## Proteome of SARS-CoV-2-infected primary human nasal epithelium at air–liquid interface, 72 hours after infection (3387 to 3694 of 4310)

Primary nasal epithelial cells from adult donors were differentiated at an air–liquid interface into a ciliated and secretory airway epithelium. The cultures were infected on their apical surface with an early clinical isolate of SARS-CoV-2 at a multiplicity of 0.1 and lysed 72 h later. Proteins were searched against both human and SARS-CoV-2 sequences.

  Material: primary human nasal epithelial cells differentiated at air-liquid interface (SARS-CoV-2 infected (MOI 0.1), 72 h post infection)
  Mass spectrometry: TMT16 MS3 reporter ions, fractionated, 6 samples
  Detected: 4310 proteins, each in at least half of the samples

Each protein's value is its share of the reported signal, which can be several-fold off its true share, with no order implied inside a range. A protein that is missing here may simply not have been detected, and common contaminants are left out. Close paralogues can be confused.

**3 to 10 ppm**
  ACAA2 (3-ketoacyl-CoA thiolase, mitochondrial) [P42765]
  ACOT7 (Cytosolic acyl coenzyme A thioester hydrolase) [O00154]
  ACP6 (Lysophosphatidic acid phosphatase type 6) [Q9NPH0]
  ACTR10 (Actin-related protein 10) [Q9NZ32]
  ADAM9 (Disintegrin and metalloproteinase domain-containing protein 9) [Q13443]
  ANKRD28 (Serine/threonine-protein phosphatase 6 regulatory ankyrin repeat subunit A) [O15084]
  APP (Amyloid-beta precursor protein) [P05067]
  ARHGAP17/ARHGAP44 (Rho GTPase-activating protein 17) [Q68EM7]
  ARHGAP35 (Rho GTPase-activating protein 35) [Q9NRY4]
  ARHGAP5 (Rho GTPase-activating protein 5) [Q13017]
  ARHGEF5/ARHGEF35 (Rho guanine nucleotide exchange factor 5) [Q12774]
  ARL2 (ADP-ribosylation factor-like protein 2) [P36404]
  ARMCX2 (Armadillo repeat-containing X-linked protein 2) [Q7L311]
  ASF1A (Histone chaperone ASF1A) [Q9Y294]
  ATG16L1 (Autophagy-related protein 16-1) [Q676U5]
  ATP5MF (ATP synthase F(0) complex subunit f, mitochondrial) [P56134]
  ATP6V0A1 (V-type proton ATPase 116 kDa subunit a 1) [Q93050]
  ATP6V1C2 (V-type proton ATPase subunit C 2) [Q8NEY4]
  ATP6V1G1 (V-type proton ATPase subunit G 1) [O75348]
  ATPAF1 (ATP synthase mitochondrial F1 complex assembly factor 1) [Q5TC12]
  BACC1 (BPTF-associated chromatin complex component 1) [Q8IXM2]
  BCKDHA (2-oxoisovalerate dehydrogenase subunit alpha, mitochondrial) [P12694]
  BCKDHB (2-oxoisovalerate dehydrogenase subunit beta, mitochondrial) [P21953]
  BCR (Breakpoint cluster region protein) [P11274]
  BIN3 (Bridging integrator 3) [Q9NQY0]
  BIRC6 (Dual E2 ubiquitin-conjugating enzyme/E3 ubiquitin-protein ligase BIRC6) [Q9NR09]
  BNIP1 (Vesicle transport protein SEC20) [Q12981]
  C2orf81 (Uncharacterized protein C2orf81) [A6NN90]
  CAMSAP3 (Calmodulin-regulated spectrin-associated protein 3) [Q9P1Y5]
  CARMIL1 (F-actin-uncapping protein LRRC16A) [Q5VZK9]
  CC2D2A (Coiled-coil and C2 domain-containing protein 2A) [Q9P2K1]
  CCDC138 (Coiled-coil domain-containing protein 138) [Q96M89]
  CCDC157 (Coiled-coil domain-containing protein 157) [Q569K6]
  CCDC33 (Coiled-coil domain-containing protein 33) [Q8N5R6]
  CCDC74A/CCDC74B (Coiled-coil domain-containing protein 74A) [Q96AQ1]
  CCDC91 (Coiled-coil domain-containing protein 91) [Q7Z6B0]
  CCS (Copper chaperone for superoxide dismutase) [O14618]
  CDC23 (Cell division cycle protein 23 homolog) [Q9UJX2]
  CDKN1B (Cyclin-dependent kinase inhibitor 1B) [P46527]
  CDKN2A (Cyclin-dependent kinase inhibitor 2A) [P42771]
  CENPC (Centromere protein C) [Q03188]
  CEP164 (Centrosomal protein of 164 kDa) [Q9UPV0]
  CEP170B (Centrosomal protein of 170 kDa protein B) [Q9Y4F5]
  CEP43 (Centrosomal protein 43) [O95684]
  CFAP184 (Cilia- and flagella-associated protein 184) [Q2M329]
  CFAP410 (Cilia- and flagella-associated protein 410) [O43822]
  CFAP61 (Cilia- and flagella-associated protein 61) [Q8NHU2]
  CFAP69 (Cilia- and flagella-associated protein 69) [A5D8W1]
  CFAP95 (Cilia- and flagella-associated protein 95) [Q5VTT2]
  CHAMP1 (Chromosome alignment-maintaining phosphoprotein 1) [Q96JM3]
  CHCHD2/CHCHD2P9 (Coiled-coil-helix-coiled-coil-helix domain-containing protein 2) [Q9Y6H1]
  CIAO3 (Cytosolic iron-sulfur assembly component 3) [Q9H6Q4]
  CLPTM1 (Putative lipid scramblase CLPTM1) [O96005]
  CLPX (ATP-dependent clpX-like chaperone, mitochondrial) [O76031]
  COG5 (Conserved oligomeric Golgi complex subunit 5) [Q9UP83]
  COL17A1 (Collagen alpha-1(XVII) chain) [Q9UMD9]
  COL6A1 (Collagen alpha-1(VI) chain) [P12109]
  COLGALT1 (Procollagen galactosyltransferase 1) [Q8NBJ5]
  COMMD2 (COMM domain-containing protein 2) [Q86X83]
  COMMD8 (COMM domain-containing protein 8) [Q9NX08]
  CPD (Carboxypeptidase D) [O75976]
  CTDP1 (RNA polymerase II subunit A C-terminal domain phosphatase) [Q9Y5B0]
  CYB5D1 (Cytochrome b5 domain-containing protein 1) [Q6P9G0]
  CYBC1 (Cytochrome b-245 chaperone 1) [Q9BQA9]
  DAPP1 (Dual adapter for phosphotyrosine and 3-phosphotyrosine and 3-phosphoinositide) [Q9UN19]
  DDX39A (ATP-dependent RNA helicase DDX39A) [O00148]
  DHODH (Dihydroorotate dehydrogenase (quinone), mitochondrial) [Q02127]
  DMAC2L (ATP synthase subunit s, mitochondrial) [Q99766]
  DNAAF1 (Dynein axonemal assembly factor 1) [Q8NEP3]
  DNAAF3 (Dynein axonemal assembly factor 3) [Q8N9W5]
  DNAJC17 (DnaJ homolog subfamily C member 17) [Q9NVM6]
  DNAJC2 (DnaJ homolog subfamily C member 2) [Q99543]
  DNAJC9 (DnaJ homolog subfamily C member 9) [Q8WXX5]
  DOCK5 (Dedicator of cytokinesis protein 5) [Q9H7D0]
  DPP9 (Dipeptidyl peptidase 9) [Q86TI2]
  DR1 (Protein Dr1) [Q01658]
  DRC1 (Dynein regulatory complex protein 1) [Q96MC2]
  EIPR1 (EARP and GARP complex-interacting protein 1) [Q53HC9]
  EMC4 (ER membrane protein complex subunit 4) [Q5J8M3]
  ENKD1 (Enkurin domain-containing protein 1) [Q9H0I2]
  ENPP3 (Ectonucleotide pyrophosphatase/phosphodiesterase family member 3) [O14638]
  EPB41L2 (Band 4.1-like protein 2) [O43491]
  EPHA2 (Ephrin type-A receptor 2) [P29317]
  ERCC4 (DNA repair endonuclease XPF) [Q92889]
  EXD2 (Exonuclease 3'-5' domain-containing protein 2) [Q9NVH0]
  EXOSC9 (Exosome complex component RRP45) [Q06265]
  EYA2 (Protein phosphatase EYA2) [O00167]
  FAM114A2 (Protein FAM114A2) [Q9NRY5]
  FAM120C (Constitutive coactivator of PPAR-gamma-like protein 2) [Q9NX05]
  FAM81B (Protein FAM81B) [Q96LP2]
  FAM98C (Protein FAM98C) [Q17RN3]
  FBXO22 (F-box only protein 22) [Q8NEZ5]
  FBXO6 (F-box only protein 6) [Q9NRD1]
  FHIT (Bis(5'-adenosyl)-triphosphatase) [P49789]
  FNDC3A (Fibronectin type-III domain-containing protein 3A) [Q9Y2H6]
  FNTB (Protein farnesyltransferase subunit beta) [P49356]
  FTO (Alpha-ketoglutarate-dependent dioxygenase FTO) [Q9C0B1]
  FXR2 (RNA-binding protein FXR2) [P51116]
  G6PC3 (Glucose-6-phosphatase 3) [Q9BUM1]
  GABPA (GA-binding protein alpha chain) [Q06546]
  GAN (Gigaxonin) [Q9H2C0]
  GDPD1 (Lysophospholipase D GDPD1) [Q8N9F7]
  GFER (FAD-linked sulfhydryl oxidase ALR) [P55789]
  GGPS1 (Geranylgeranyl pyrophosphate synthase) [O95749]
  GNA14 (Guanine nucleotide-binding protein subunit alpha-14) [O95837]
  GNPNAT1 (Glucosamine 6-phosphate N-acetyltransferase) [Q96EK6]
  GOLGA4 (Golgin subfamily A member 4) [Q13439]
  GPAA1 (GPI-anchor transamidase component GPAA1) [O43292]
  GPKOW (G-patch domain and KOW motifs-containing protein) [Q92917]
  GPT (Alanine aminotransferase 1) [P24298]
  GRSF1 (G-rich sequence factor 1) [Q12849]
  HCCS (Holocytochrome c-type synthase) [P53701]
  HECTD3 (E3 ubiquitin-protein ligase HECTD3) [Q5T447]
  HEXIM1 (Protein HEXIM1) [O94992]
  HSDL1 (Inactive hydroxysteroid dehydrogenase-like protein 1) [Q3SXM5]
  HSP90AB4P (Putative heat shock protein HSP 90-beta 4) [Q58FF6]
  IBA57 (Iron-sulfur cluster assembly factor IBA57, mitochondrial) [Q5T440]
  IDO1 (Indoleamine 2,3-dioxygenase 1) [P14902]
  IFT70A (Intraflagellar transport protein 70A) [Q86WT1]
  INTS3 (Integrator complex subunit 3) [Q68E01]
  IPO11 (Importin-11) [Q9UI26]
  IQCA1 (Dynein regulatory complex protein 11) [Q86XH1]
  IRAK4 (Interleukin-1 receptor-associated kinase 4) [Q9NWZ3]
  IRF2BP2 (Interferon regulatory factor 2-binding protein 2) [Q7Z5L9]
  IRF2BPL (Probable E3 ubiquitin-protein ligase IRF2BPL) [Q9H1B7]
  ITPRID2 (Protein ITPRID2) [P28290]
  IWS1 (Protein IWS1 homolog) [Q96ST2]
  JTB (Protein JTB) [O76095]
  KIF9 (Kinesin-like protein KIF9) [Q9HAQ2]
  LBR (Delta(14)-sterol reductase LBR) [Q14739]
  LENG1 (Leukocyte receptor cluster member 1) [Q96BZ8]
  LIG3 (DNA ligase 3) [P49916]
  LIMD1 (LIM domain-containing protein 1) [Q9UGP4]
  LRRC34 (Leucine-rich repeat-containing protein 34) [Q8IZ02]
  LUC7L (Putative RNA-binding protein Luc7-like 1) [Q9NQ29]
  MANBA (Beta-mannosidase) [O00462]
  MAP3K5 (Mitogen-activated protein kinase kinase kinase 5) [Q99683]
  MAP9 (Microtubule-associated protein 9) [Q49MG5]
  MCEE (Methylmalonyl-CoA epimerase, mitochondrial) [Q96PE7]
  MDK (Midkine) [P21741]
  MED4 (Mediator of RNA polymerase II transcription subunit 4) [Q9NPJ6]
  MFSD6 (Major facilitator superfamily domain-containing protein 6) [Q6ZSS7]
  MICU2 (Calcium uptake protein 2, mitochondrial) [Q8IYU8]
  MKS1 (Tectonic-like complex member MKS1) [Q9NXB0]
  MPHOSPH8 (M-phase phosphoprotein 8) [Q99549]
  MPRIP (Myosin phosphatase Rho-interacting protein) [Q6WCQ1]
  MRPL24 (Large ribosomal subunit protein uL24m) [Q96A35]
  MRPL3 (Large ribosomal subunit protein uL3m) [P09001]
  MRPL38 (Large ribosomal subunit protein mL38) [Q96DV4]
  MRPL47 (Large ribosomal subunit protein uL29m) [Q9HD33]
  MRPL48 (Large ribosomal subunit protein mL48) [Q96GC5]
  MRPL49 (Large ribosomal subunit protein mL49) [Q13405]
  MRPS23 (Small ribosomal subunit protein mS23) [Q9Y3D9]
  MRPS34 (Small ribosomal subunit protein mS34) [P82930]
  MTHFD1L (Monofunctional C1-tetrahydrofolate synthase, mitochondrial) [Q6UB35]
  MTHFS (5-formyltetrahydrofolate cyclo-ligase) [P49914]
  MTX1 (Metaxin-1) [Q13505]
  MUC19 (Mucin-19) [Q7Z5P9]
  MVB12A (Multivesicular body subunit 12A) [Q96EY5]
  MYCBPAP (MYCBP-associated protein) [Q8TBZ2]
  MYEF2 (Myelin expression factor 2) [Q9P2K5]
  NCBP2 (Nuclear cap-binding protein subunit 2) [P52298]
  NECTIN4 (Nectin-4) [Q96NY8]
  NEK1 (Serine/threonine-protein kinase Nek1) [Q96PY6]
  NEK5/GJC2 (Serine/threonine-protein kinase Nek5) [Q6P3R8]
  NENF (Neudesin) [Q9UMX5]
  NMD3 (60S ribosomal export protein NMD3) [Q96D46]
  NOC2L (Nucleolar complex protein 2 homolog) [Q9Y3T9]
  NOSIP (Nitric oxide synthase-interacting protein) [Q9Y314]
  NUDT3 (Diphosphoinositol polyphosphate phosphohydrolase 1) [O95989]
  OCRL (Inositol polyphosphate 5-phosphatase OCRL) [Q01968]
  ORMDL3/ORMDL1/ORMDL2 (ORM1-like protein 3) [Q8N138]
  OSBPL8 (Oxysterol-binding protein-related protein 8) [Q9BZF1]
  OSTF1 (Osteoclast-stimulating factor 1) [Q92882]
  P4HA1 (Prolyl 4-hydroxylase subunit alpha-1) [P13674]
  P4HTM (Transmembrane prolyl 4-hydroxylase) [Q9NXG6]
  PAAF1 (Proteasomal ATPase-associated factor 1) [Q9BRP4]
  PARP14 (Protein mono-ADP-ribosyltransferase PARP14) [Q460N5]
  PCDH1 (Protocadherin-1) [Q08174]
  PCID2 (PCI domain-containing protein 2) [Q5JVF3]
  PCP4L1 (Purkinje cell protein 4-like protein 1) [A6NKN8]
  PDCL3 (Phosducin-like protein 3) [Q9H2J4]
  PDE4DIP (Myomegalin) [Q5VU43]
  PECR (Peroxisomal trans-2-enoyl-CoA reductase) [Q9BY49]
  PELO (Protein pelota homolog) [Q9BRX2]
  PFDN5 (Prefoldin subunit 5) [Q99471]
  PHKB (Phosphorylase b kinase regulatory subunit beta) [Q93100]
  PIK3C3 (Phosphatidylinositol 3-kinase catalytic subunit type 3) [Q8NEB9]
  PIP4K2A (Phosphatidylinositol 5-phosphate 4-kinase type-2 alpha) [P48426]
  PNKP (Bifunctional polynucleotide phosphatase/kinase) [Q96T60]
  POLDIP2 (Polymerase delta-interacting protein 2) [Q9Y2S7]
  POLR2C (DNA-directed RNA polymerase II subunit RPB3) [P19387]
  POTED (POTE ankyrin domain family member D) [Q86YR6]
  PPFIA1/PPFIA2 (Liprin-alpha-1) [Q13136]
  PPM1H (Protein phosphatase 1H) [Q9ULR3]
  PPP2R5A (Serine/threonine-protein phosphatase 2A 56 kDa regulatory subunit alpha isoform) [Q15172]
  PPP4C (Serine/threonine-protein phosphatase 4 catalytic subunit) [P60510]
  PPP6R1 (Serine/threonine-protein phosphatase 6 regulatory subunit 1) [Q9UPN7]
  PPWD1 (Peptidylprolyl isomerase domain and WD repeat-containing protein 1) [Q96BP3]
  PRKACG (cAMP-dependent protein kinase catalytic subunit gamma) [P22612]
  PTDSS2 (Phosphatidylserine synthase 2) [Q9BVG9]
  PTPRF (Receptor-type tyrosine-protein phosphatase F) [P10586]
  PTPRZ1 (Receptor-type tyrosine-protein phosphatase zeta) [P23471]
  PTRHD1 (Putative peptidyl-tRNA hydrolase PTRHD1) [Q6GMV3]
  PUS1 (Pseudouridylate synthase 1 homolog) [Q9Y606]
  PWP2 (Periodic tryptophan protein 2 homolog) [Q15269]
  PYCR2 (Pyrroline-5-carboxylate reductase 2) [Q96C36]
  QRICH1 (Transcriptional regulator QRICH1) [Q2TAL8]
  QTRT1 (Queuine tRNA-ribosyltransferase catalytic subunit 1) [Q9BXR0]
  RAB11FIP1 (Rab11 family-interacting protein 1) [Q6WKZ4]
  RAB2B (Ras-related protein Rab-2B) [Q8WUD1]
  RABL3 (Rab-like protein 3) [Q5HYI8]
  RALBP1 (RalA-binding protein 1) [Q15311]
  RBM15 (RNA-binding protein 15) [Q96T37]
  REPS1 (RalBP1-associated Eps domain-containing protein 1) [Q96D71]
  RETSAT (All-trans-retinol 13,14-reductase) [Q6NUM9]
  RFX2 (DNA-binding protein RFX2) [P48378]
  RFX3 (Transcription factor RFX3) [P48380]
  RHOT1 (Mitochondrial Rho GTPase 1) [Q8IXI2]
  RNF114 (E3 ubiquitin-protein ligase RNF114) [Q9Y508]
  RPE (Ribulose-phosphate 3-epimerase) [Q96AT9]
  RPL22L1 (Ribosomal protein eL22-like) [Q6P5R6]
  RPS4Y2 (Small ribosomal subunit protein eS4, Y isoform 2) [Q8TD47]
  RRAS (Ras-related protein R-Ras) [P10301]
  RRP9 (U3 small nucleolar RNA-interacting protein 2) [O43818]
  RSF1 (Remodeling and spacing factor 1) [Q96T23]
  RTF1 (RNA polymerase-associated protein RTF1 homolog) [Q92541]
  SAA1/SAA2 (Serum amyloid A-1 protein) [P0DJI8]
  SCAF11 (Protein SCAF11) [Q99590]
  SDCBP (Syntenin-1) [O00560]
  SEC24A (Protein transport protein Sec24A) [O95486]
  SELENOO (Protein adenylyltransferase SelO, mitochondrial) [Q9BVL4]
  SEMA4B (Semaphorin-4B) [Q9NPR2]
  SERF2 (Small EDRK-rich factor 2) [P84101]
  SH3BGRL2 (SH3 domain-binding glutamic acid-rich-like protein 2) [Q9UJC5]
  SLC30A1 (Proton-coupled zinc antiporter SLC30A1) [Q9Y6M5]
  SLC30A7 (Zinc transporter 7) [Q8NEW0]
  SLC33A1 (Acetyl-coenzyme A transporter 1) [O00400]
  SLC35F6 (Solute carrier family 35 member F6) [Q8N357]
  SMAD2 (Mothers against decapentaplegic homolog 2) [Q15796]
  SMARCA2 (SWI/SNF-related matrix-associated actin-dependent regulator of chromatin subfamily A member 2) [P51531]
  SMARCB1 (SWI/SNF-related matrix-associated actin-dependent regulator of chromatin subfamily B member 1) [Q12824]
  SMARCC1 (SWI/SNF complex subunit SMARCC1) [Q92922]
  SNAP29 (Synaptosomal-associated protein 29) [O95721]
  SP110 (Sp110 nuclear body protein) [Q9HB58]
  SPAG8 (Sperm-associated antigen 8) [Q99932]
  SPATA17 (Spermatogenesis-associated protein 17) [Q96L03]
  SPINT2 (Kunitz-type protease inhibitor 2) [O43291]
  SPNS1 (Protein spinster homolog 1) [Q9H2V7]
  SRCIN1 (SRC kinase signaling inhibitor 1) [Q9C0H9]
  STAU2 (Double-stranded RNA-binding protein Staufen homolog 2) [Q9NUL3]
  STEAP4 (Metalloreductase STEAP4) [Q687X5]
  STRA6 (Receptor for retinol uptake STRA6) [Q9BX79]
  STX3 (Syntaxin-3) [Q13277]
  STX5 (Syntaxin-5) [Q13190]
  SUMF1 (Formylglycine-generating enzyme) [Q8NBK3]
  SYNGR1 (Synaptogyrin-1) [O43759]
  SYNRG (Synergin gamma) [Q9UMZ2]
  TAMM41 (Phosphatidate cytidylyltransferase, mitochondrial) [Q96BW9]
  TAOK3/TAOK1 (Serine/threonine-protein kinase TAO3) [Q9H2K8]
  TBC1D15 (TBC1 domain family member 15) [Q8TC07]
  TEP1 (Telomerase protein component 1) [Q99973]
  TEX264 (Testis-expressed protein 264) [Q9Y6I9]
  TEX9 (Testis-expressed protein 9) [Q8N6V9]
  THOC5 (THO complex subunit 5) [Q13769]
  THOC6 (THO complex subunit 6) [Q86W42]
  TIMM21 (Mitochondrial import inner membrane translocase subunit Tim21) [Q9BVV7]
  TMED1 (Transmembrane emp24 domain-containing protein 1) [Q13445]
  TMED3 (Transmembrane emp24 domain-containing protein 3) [Q9Y3Q3]
  TMEM192 (Transmembrane protein 192) [Q8IY95]
  TMEM245 (Transmembrane protein 245) [Q9H330]
  TMEM97 (Sigma intracellular receptor 2) [Q5BJF2]
  TNPO2 (Transportin-2) [O14787]
  TOM1L2 (TOM1-like protein 2) [Q6ZVM7]
  TOMM40L (Mitochondrial import receptor subunit TOM40B) [Q969M1]
  TOR1A (Torsin-1A) [O14656]
  TOR1B (Torsin-1B) [O14657]
  TRAF6 (TNF receptor-associated factor 6) [Q9Y4K3]
  TRIQK (Triple QxxK/R motif-containing protein) [Q629K1]
  TRPV4 (Transient receptor potential cation channel subfamily V member 4) [Q9HBA0]
  TSPAN8 (Tetraspanin-8) [P19075]
  TTC21A (Tetratricopeptide repeat protein 21A) [Q8NDW8]
  UACA (Uveal autoantigen with coiled-coil domains and ankyrin repeats) [Q9BZF9]
  UBE2V2 (Ubiquitin-conjugating enzyme E2 variant 2) [Q15819]
  UBXN7 (UBX domain-containing protein 7) [O94888]
  UEVLD (Ubiquitin-conjugating enzyme E2 variant 3) [Q8IX04]
  USP15 (Ubiquitin carboxyl-terminal hydrolase 15) [Q9Y4E8]
  USP4 (Ubiquitin carboxyl-terminal hydrolase 4) [Q13107]
  USP8 (Ubiquitin carboxyl-terminal hydrolase 8) [P40818]
  VKORC1L1 (Vitamin K epoxide reductase complex subunit 1-like protein 1) [Q8N0U8]
  VPS16 (Vacuolar protein sorting-associated protein 16 homolog) [Q9H269]
  VPS18 (Vacuolar protein sorting-associated protein 18 homolog) [Q9P253]
  VPS50 (Syndetin) [Q96JG6]
  VPS52 (Vacuolar protein sorting-associated protein 52 homolog) [Q8N1B4]
  VPS53 (Vacuolar protein sorting-associated protein 53 homolog) [Q5VIR6]
  WASHC4 (WASH complex subunit 4) [Q2M389]
  WDR13 (WD repeat-containing protein 13) [Q9H1Z4]
  WDR33 (pre-mRNA 3' end processing protein WDR33) [Q9C0J8]
  WDR45B (WD repeat domain phosphoinositide-interacting protein 3) [Q5MNZ6]
  WDR48 (WD repeat-containing protein 48) [Q8TAF3]
  WDR70 (WD repeat-containing protein 70) [Q9NW82]
  WNT4 (Protein Wnt-4) [P56705]
  XPNPEP3 (Xaa-Pro aminopeptidase 3) [Q9NQH7]
  ZC3H11A (Zinc finger CCCH domain-containing protein 11A) [O75152]
  ZC3H7A (Zinc finger CCCH domain-containing protein 7A) [Q8IWR0]
  ZFAND1 (AN1-type zinc finger protein 1) [Q8TCF1]
  ZFPL1 (Zinc finger protein-like 1) [O95159]
  ZFYVE19 (Abscission/NoCut checkpoint regulator) [Q96K21]